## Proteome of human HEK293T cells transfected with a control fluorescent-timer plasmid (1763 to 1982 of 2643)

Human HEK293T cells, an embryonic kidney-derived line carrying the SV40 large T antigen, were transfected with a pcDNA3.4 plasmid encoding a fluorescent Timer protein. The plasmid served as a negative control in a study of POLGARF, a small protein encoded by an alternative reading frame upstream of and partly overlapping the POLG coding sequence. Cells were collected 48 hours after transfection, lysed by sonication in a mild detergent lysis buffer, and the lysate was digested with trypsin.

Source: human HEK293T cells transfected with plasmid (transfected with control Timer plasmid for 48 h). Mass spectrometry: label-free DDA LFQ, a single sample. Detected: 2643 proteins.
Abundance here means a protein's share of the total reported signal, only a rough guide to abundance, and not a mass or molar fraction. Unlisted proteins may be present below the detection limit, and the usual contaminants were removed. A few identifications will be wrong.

| Gene | Accession | Description | Share (ppm) |
| --- | --- | --- | --- |
| MAPK14 | Q16539 | Mitogen-activated protein kinase 14 | 49 |
| MRPS34 | P82930 | Small ribosomal subunit protein mS34 | 49 |
| PRXL2A | Q9BRX8 | Peroxiredoxin-like 2A | 49 |
| PYM1 | Q9BRP8 | Partner of Y14 and mago | 49 |
| DICER1 | Q9UPY3 | Endoribonuclease Dicer | 49 |
| PCM1 | Q15154 | Pericentriolar material 1 protein | 49 |
| SLC4A1AP | Q9BWU0 | Kanadaptin | 49 |
| VPS4B | O75351 | Vacuolar protein sorting-associated protein 4B | 48 |
| VIRMA | Q69YN4 | Protein virilizer homolog | 48 |
| ZCCHC8 | Q6NZY4 | Zinc finger CCHC domain-containing protein 8 | 48 |
| UBE2H | P62256 | Ubiquitin-conjugating enzyme E2 H | 48 |
| SMARCAD1 | Q9H4L7 | SWI/SNF-related matrix-associated actin-dependent regulator of chromatin subfamily A containing DEAD/H box 1 | 48 |
| STX7 | O15400 | Syntaxin-7 | 48 |
| EPN1 | Q9Y6I3 | Epsin-1 | 48 |
| MYH14 | Q7Z406 | Myosin-14 | 48 |
| CCDC12 | Q8WUD4 | Coiled-coil domain-containing protein 12 | 48 |
| SCYL2 | Q6P3W7 | SCY1-like protein 2 | 48 |
| CD47 | Q08722 | Leukocyte surface antigen CD47 | 48 |
| NCSTN | Q92542 | Nicastrin | 47 |
| PHAX | Q9H814 | Phosphorylated adapter RNA export protein | 47 |
| TRIM33 | Q9UPN9 | E3 ubiquitin-protein ligase TRIM33 | 47 |
| PRPF31 | Q8WWY3 | U4/U6 small nuclear ribonucleoprotein Prp31 | 47 |
| ALDH3A2 | P51648 | Aldehyde dehydrogenase family 3 member A2 | 47 |
| MYL1/MYL3 | P05976 | Myosin light chain 1/3, skeletal muscle isoform | 47 |
| LTV1 | Q96GA3 | Protein LTV1 homolog | 47 |
| MTDH | Q86UE4 | Protein LYRIC | 47 |
| LACTB2 | Q53H82 | Endoribonuclease LACTB2 | 47 |
| UBFD1 | O14562 | Ubiquitin domain-containing protein UBFD1 | 47 |
| GAA | P10253 | Lysosomal alpha-glucosidase | 47 |
| CLCC1 | Q96S66 | Chloride channel CLIC-like protein 1 | 46 |
| CIP2A | Q8TCG1 | Protein CIP2A | 46 |
| DSP | P15924 | Desmoplakin | 46 |
| PDE6D | O43924 | Retinal rod rhodopsin-sensitive cGMP 3',5'-cyclic phosphodiesterase subunit delta | 46 |
| PFN2 | P35080 | Profilin-2 | 46 |
| MEPCE | Q7L2J0 | 7SK snRNA methylphosphate capping enzyme | 46 |
| METTL16 | Q86W50 | RNA N(6)-adenosine-methyltransferase METTL16 | 46 |
| CELF1 | Q92879 | CUGBP Elav-like family member 1 | 46 |
| PRCP | P42785 | Lysosomal Pro-X carboxypeptidase | 46 |
| SH3BGRL3 | Q9H299 | SH3 domain-binding glutamic acid-rich-like protein 3 | 46 |
| NAT10 | Q9H0A0 | RNA cytidine acetyltransferase | 46 |
| GMDS | O60547 | GDP-mannose 4,6 dehydratase | 46 |
| POLR3B | Q9NW08 | DNA-directed RNA polymerase III subunit RPC2 | 46 |
| GUK1 | Q16774 | Guanylate kinase | 45 |
| GBE1 | Q04446 | 1,4-alpha-glucan-branching enzyme | 45 |
| DHX16 | O60231 | Pre-mRNA-splicing factor ATP-dependent RNA helicase DHX16 | 45 |
| NUDT19 | A8MXV4 | Acyl-coenzyme A diphosphatase NUDT19 | 45 |
| ZC3HAV1L | Q96H79 | Zinc finger CCCH-type antiviral protein 1-like | 45 |
| NAGK | Q9UJ70 | N-acetyl-D-glucosamine kinase | 45 |
| GABARAP | O95166 | Gamma-aminobutyric acid receptor-associated protein | 45 |
| UBE2Q1 | Q7Z7E8 | Ubiquitin-conjugating enzyme E2 Q1 | 45 |
| PEA15 | Q15121 | Astrocytic phosphoprotein PEA-15 | 45 |
| COLGALT1 | Q8NBJ5 | Procollagen galactosyltransferase 1 | 45 |
| LARP4B | Q92615 | La-related protein 4B | 45 |
| NOP56 | O00567 | Nucleolar protein 56 | 44 |
| RBM22 | Q9NW64 | Pre-mRNA-splicing factor RBM22 | 44 |
| GTF2B | Q00403 | Transcription initiation factor IIB | 44 |
| NUP214 | P35658 | Nuclear pore complex protein Nup214 | 44 |
| SEC24A | O95486 | Protein transport protein Sec24A | 44 |
| TIMM50 | Q3ZCQ8 | Mitochondrial import inner membrane translocase subunit TIM50 | 44 |
| KPNA6 | O60684 | Importin subunit alpha-7 | 44 |
| NOL9 | Q5SY16 | Polynucleotide 5'-hydroxyl-kinase NOL9 | 44 |
| SNX9 | Q9Y5X1 | Sorting nexin-9 | 44 |
| RNASEH2A | O75792 | Ribonuclease H2 subunit A | 44 |
| PRPF6 | O94906 | Pre-mRNA-processing factor 6 | 44 |
| TRIR | Q9BQ61 | Telomerase RNA component interacting RNase | 44 |
| BDH2 | Q9BUT1 | Dehydrogenase/reductase SDR family member 6 | 44 |
| IGF2R | P11717 | Cation-independent mannose-6-phosphate receptor | 43 |
| TBC1D4 | O60343 | TBC1 domain family member 4 | 43 |
| GID8 | Q9NWU2 | Glucose-induced degradation protein 8 homolog | 43 |
| IPO11 | Q9UI26 | Importin-11 | 43 |
| BSDC1 | Q9NW68 | BSD domain-containing protein 1 | 43 |
| DAP3 | P51398 | Small ribosomal subunit protein mS29 | 43 |
| RPP30 | P78346 | Ribonuclease P protein subunit p30 | 43 |
| POLR2C | P19387 | DNA-directed RNA polymerase II subunit RPB3 | 43 |
| JUP | P14923 | Junction plakoglobin | 43 |
| NPC2 | P61916 | NPC intracellular cholesterol transporter 2 | 43 |
| TRIP12 | Q14669 | E3 ubiquitin-protein ligase TRIP12 | 43 |
| OCRL | Q01968 | Inositol polyphosphate 5-phosphatase OCRL | 43 |
| NOSIP | Q9Y314 | Nitric oxide synthase-interacting protein | 43 |
| PATL1 | Q86TB9 | Protein PAT1 homolog 1 | 43 |
| PI4KB | Q9UBF8 | Phosphatidylinositol 4-kinase beta | 43 |
| FLYWCH2 | Q96CP2 | FLYWCH family member 2 | 43 |
| NRAS/HRAS/KRAS | P01111 | GTPase NRas | 43 |
| SETD7 | Q8WTS6 | Histone-lysine N-methyltransferase SETD7 | 43 |
| RNF214 | Q8ND24 | RING finger protein 214 | 43 |
| DNPEP | Q9ULA0 | Aspartyl aminopeptidase | 42 |
| LSM1 | O15116 | U6 snRNA-associated Sm-like protein LSm1 | 42 |
| TERF2IP | Q9NYB0 | Telomeric repeat-binding factor 2-interacting protein 1 | 42 |
| TNKS1BP1 | Q9C0C2 | 182 kDa tankyrase-1-binding protein | 42 |
| DCTN4 | Q9UJW0 | Dynactin subunit 4 | 42 |
| VASP | P50552 | Vasodilator-stimulated phosphoprotein | 42 |
| DHPS | P49366 | Deoxyhypusine synthase | 42 |
| RALY | Q9UKM9 | RNA-binding protein Raly | 42 |
| GOLGA4 | Q13439 | Golgin subfamily A member 4 | 42 |
| KDM3B | Q7LBC6 | Lysine-specific demethylase 3B | 42 |
| GOLPH3L | Q9H4A5 | Golgi phosphoprotein 3-like | 42 |
| DYNLT1 | P63172 | Dynein light chain Tctex-type 1 | 42 |
| RANGRF | Q9HD47 | Ran guanine nucleotide release factor | 42 |
| NUP153 | P49790 | Nuclear pore complex protein Nup153 | 42 |
| DYNC1LI2 | O43237 | Cytoplasmic dynein 1 light intermediate chain 2 | 41 |
| TRIP6 | Q15654 | Thyroid receptor-interacting protein 6 | 41 |
| PHACTR4 | Q8IZ21 | Phosphatase and actin regulator 4 | 41 |
| HAX1 | O00165 | HCLS1-associated protein X-1 | 41 |
| AP1S1 | P61966 | AP-1 complex subunit sigma-1A | 41 |
| CHP1 | Q99653 | Calcineurin B homologous protein 1 | 41 |
| LARP7 | Q4G0J3 | La-related protein 7 | 41 |
| NDUFA8 | P51970 | NADH dehydrogenase [ubiquinone] 1 alpha subcomplex subunit 8 | 41 |
| EXOSC2 | Q13868 | Exosome complex component RRP4 | 41 |
| METTL1 | Q9UBP6 | tRNA (guanine-N(7)-)-methyltransferase | 41 |
| RWDD1 | Q9H446 | RWD domain-containing protein 1 | 41 |
| NFU1 | Q9UMS0 | NFU1 iron-sulfur cluster scaffold homolog, mitochondrial | 41 |
| ATP6V1F | Q16864 | V-type proton ATPase subunit F | 41 |
| TPMT | P51580 | Thiopurine S-methyltransferase | 41 |
| SIN3A | Q96ST3 | Paired amphipathic helix protein Sin3a | 41 |
| STXBP3 | O00186 | Syntaxin-binding protein 3 | 41 |
| DVL2 | O14641 | Segment polarity protein dishevelled homolog DVL-2 | 41 |
| CORO1C | Q9ULV4 | Coronin-1C | 40 |
| HM13 | Q8TCT9 | Signal peptide peptidase | 40 |
| ABHD11 | Q8NFV4 | sn-1-specific diacylglycerol lipase ABHD11 | 40 |
| PTP4A2 | Q12974 | Protein tyrosine phosphatase type IVA 2 | 40 |
| HSD17B12 | Q53GQ0 | Very-long-chain 3-oxoacyl-CoA reductase | 40 |
| NTPCR | Q9BSD7 | Cancer-related nucleoside-triphosphatase | 40 |
| PRKCI | P41743 | Protein kinase C iota type | 40 |
| DNAJB6 | O75190 | DnaJ homolog subfamily B member 6 | 40 |
| GRIPAP1 | Q4V328 | GRIP1-associated protein 1 | 40 |
| GCLC | P48506 | Glutamate--cysteine ligase catalytic subunit | 40 |
| NISCH | Q9Y2I1 | Nischarin | 40 |
| TKFC | Q3LXA3 | Triokinase/FMN cyclase | 40 |
| NQO2 | P16083 | Ribosyldihydronicotinamide dehydrogenase [quinone] | 40 |
| PRPSAP1 | Q14558 | Phosphoribosyl pyrophosphate synthase-associated protein 1 | 39 |
| PAIP1 | Q9H074 | Polyadenylate-binding protein-interacting protein 1 | 39 |
| PPP6R2 | O75170 | Serine/threonine-protein phosphatase 6 regulatory subunit 2 | 39 |
| ATG7 | O95352 | Ubiquitin-like modifier-activating enzyme ATG7 | 39 |
| LASP1 | Q14847 | LIM and SH3 domain protein 1 | 39 |
| EPPK1 | P58107 | Epiplakin | 39 |
| METTL13 | Q8N6R0 | eEF1A lysine and N-terminal methyltransferase | 39 |
| POLDIP3 | Q9BY77 | Polymerase delta-interacting protein 3 | 39 |
| VAPB | O95292 | Vesicle-associated membrane protein-associated protein B/C | 39 |
| COQ9 | O75208 | Ubiquinone biosynthesis protein COQ9, mitochondrial | 39 |
| GMPPB | Q9Y5P6 | Mannose-1-phosphate guanylyltransferase catalytic subunit beta | 38 |
| CASC3 | O15234 | Protein CASC3 | 38 |
| ARFGAP2 | Q8N6H7 | ADP-ribosylation factor GTPase-activating protein 2 | 38 |
| SSR4 | P51571 | Translocon-associated protein subunit delta | 38 |
| MAPKAPK3 | Q16644 | MAP kinase-activated protein kinase 3 | 38 |
| NELFA | Q9H3P2 | Negative elongation factor A | 38 |
| CCDC43 | Q96MW1 | Coiled-coil domain-containing protein 43 | 38 |
| RAE1 | P78406 | mRNA export factor RAE1 | 38 |
| TARS2 | Q9BW92 | Threonine--tRNA ligase, mitochondrial | 38 |
| RPL26L1 | Q9UNX3 | Ribosomal protein uL24-like | 38 |
| HCFC1 | P51610 | Host cell factor 1 | 38 |
| SAP18 | O00422 | Histone deacetylase complex subunit SAP18 | 38 |
| DHX38 | Q92620 | Pre-mRNA-splicing factor ATP-dependent RNA helicase PRP16 | 37 |
| IRAK1 | P51617 | Interleukin-1 receptor-associated kinase 1 | 37 |
| PRPF38B | Q5VTL8 | Pre-mRNA-splicing factor 38B | 37 |
| PIP4K2C | Q8TBX8 | Phosphatidylinositol 5-phosphate 4-kinase type-2 gamma | 37 |
| TEX10 | Q9NXF1 | Testis-expressed protein 10 | 37 |
| RIOK1 | Q9BRS2 | Serine/threonine-protein kinase RIO1 | 37 |
| MECR | Q9BV79 | Enoyl-[acyl-carrier-protein] reductase, mitochondrial | 37 |
| GCA | P28676 | Grancalcin | 37 |
| TTC27 | Q6P3X3 | Tetratricopeptide repeat protein 27 | 37 |
| FLAD1 | Q8NFF5 | FAD synthase | 37 |
| CLPX | O76031 | ATP-dependent clpX-like chaperone, mitochondrial | 36 |
| COMMD9 | Q9P000 | COMM domain-containing protein 9 | 36 |
| MON2 | Q7Z3U7 | Protein MON2 homolog | 36 |
| PDLIM3 | Q53GG5 | PDZ and LIM domain protein 3 | 36 |
| WBP11 | Q9Y2W2 | WW domain-binding protein 11 | 36 |
| COA6 | Q5JTJ3 | Cytochrome c oxidase assembly factor 6 homolog | 36 |
| NELFE | P18615 | Negative elongation factor E | 36 |
| PYCR1 | P32322 | Pyrroline-5-carboxylate reductase 1, mitochondrial | 36 |
| MSI2 | Q96DH6 | RNA-binding protein Musashi homolog 2 | 36 |
| DUSP12 | Q9UNI6 | Dual specificity protein phosphatase 12 | 36 |
| HSBP1 | O75506 | Heat shock factor-binding protein 1 | 36 |
| TCF25 | Q9BQ70 | Ribosome quality control complex subunit TCF25 | 36 |
| MAP1B | P46821 | Microtubule-associated protein 1B | 36 |
| NUP54 | Q7Z3B4 | Nucleoporin p54 | 36 |
| ELP3 | Q9H9T3 | Elongator complex protein 3 | 36 |
| MRFAP1 | Q9Y605 | MORF4 family-associated protein 1 | 36 |
| NHERF2 | Q15599 | Na(+)/H(+) exchange regulatory cofactor NHE-RF2 | 36 |
| USP28 | Q96RU2 | Ubiquitin carboxyl-terminal hydrolase 28 | 36 |
| CADM1 | Q9BY67 | Cell adhesion molecule 1 | 35 |
| CIAO1 | O76071 | Probable cytosolic iron-sulfur protein assembly protein CIAO1 | 35 |
| AAMDC | Q9H7C9 | Mth938 domain-containing protein | 35 |
| LSM14A | Q8ND56 | Protein LSM14 homolog A | 35 |
| GTF2E1 | P29083 | General transcription factor IIE subunit 1 | 35 |
| USP19 | O94966 | Ubiquitin carboxyl-terminal hydrolase 19 | 35 |
| NT5C2 | P49902 | Cytosolic purine 5'-nucleotidase | 35 |
| SPAG7 | O75391 | Sperm-associated antigen 7 | 35 |
| GPD1L | Q8N335 | Glycerol-3-phosphate dehydrogenase 1-like protein | 35 |
| GNA13 | Q14344 | Guanine nucleotide-binding protein subunit alpha-13 | 35 |
| SRC | P12931 | Proto-oncogene tyrosine-protein kinase Src | 35 |
| WASHC2A/WASHC2C | Q641Q2 | WASH complex subunit 2A | 35 |
| CHMP2A | O43633 | Charged multivesicular body protein 2a | 35 |
| HGH1 | Q9BTY7 | Protein HGH1 homolog | 35 |
| KLC4 | Q9NSK0 | Kinesin light chain 4 | 35 |
| MMAB | Q96EY8 | Corrinoid adenosyltransferase MMAB | 35 |
| HACD3 | Q9P035 | Very-long-chain (3R)-3-hydroxyacyl-CoA dehydratase 3 | 35 |
| LAMTOR3 | Q9UHA4 | Ragulator complex protein LAMTOR3 | 35 |
| NDRG2 | Q9UN36 | Protein NDRG2 | 35 |
| BRIX1 | Q8TDN6 | Ribosome biogenesis protein BRX1 homolog | 35 |
| RFC2 | P35250 | Replication factor C subunit 2 | 35 |
| MDN1 | Q9NU22 | Midasin | 35 |
| ERGIC1 | Q969X5 | Endoplasmic reticulum-Golgi intermediate compartment protein 1 | 35 |
| PPIF | P30405 | Peptidyl-prolyl cis-trans isomerase F, mitochondrial | 35 |
| RCC1 | P18754 | Regulator of chromosome condensation | 34 |
| CCS | O14618 | Copper chaperone for superoxide dismutase | 34 |
| PPCS | Q9HAB8 | Phosphopantothenate--cysteine ligase | 34 |
| MAPKAPK2 | P49137 | MAP kinase-activated protein kinase 2 | 34 |
| DHRS4/DHRS4L1 | Q9BTZ2 | Dehydrogenase/reductase SDR family member 4 | 34 |
| MSTO1 | Q9BUK6 | Protein misato homolog 1 | 34 |
| CBL | P22681 | E3 ubiquitin-protein ligase CBL | 34 |
| TBC1D9B | Q66K14 | TBC1 domain family member 9B | 34 |
| LYPLAL1 | Q5VWZ2 | Lysophospholipase-like protein 1 | 34 |
| FAM3C | Q92520 | Protein FAM3C | 34 |
| MTHFS | P49914 | 5-formyltetrahydrofolate cyclo-ligase | 34 |
| NDUFS1 | P28331 | NADH-ubiquinone oxidoreductase 75 kDa subunit, mitochondrial | 34 |
| PHF6 | Q8IWS0 | PHD finger protein 6 | 34 |
| ANK2 | Q01484 | Ankyrin-2 | 34 |
| CPSF1 | Q10570 | Cleavage and polyadenylation specificity factor subunit 1 | 34 |
| EYA3 | Q99504 | Protein phosphatase EYA3 | 34 |
| URM1 | Q9BTM9 | Ubiquitin-related modifier 1 | 34 |